HAPLN1, Hyaluronan and proteoglycan link protein 1, Sus scrofa

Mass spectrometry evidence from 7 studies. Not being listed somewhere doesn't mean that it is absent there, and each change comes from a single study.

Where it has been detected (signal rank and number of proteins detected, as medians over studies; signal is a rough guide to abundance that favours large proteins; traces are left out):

- articular cartilage [no. 13 of 520 (1 study)]
- cartilage [no. 9 of 54 (1 study)]
- artery [no. 57 of 2100 (1 study)]
- caudate nucleus [no. 440 of 5100 (1 study)]
- cerebral cortex [no. 490 of 4600 (1 study)]
- vocal fold [no. 540 of 1600 (1 study)]
- endometrium [no. 2600 of 5100 (1 study)]
- right atrium [no. 2700 of 5200 (1 study)]

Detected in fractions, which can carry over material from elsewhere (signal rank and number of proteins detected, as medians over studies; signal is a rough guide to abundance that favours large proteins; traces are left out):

- artery, decellularized extracellular matrix [no. 170 of 2400 (1 study)]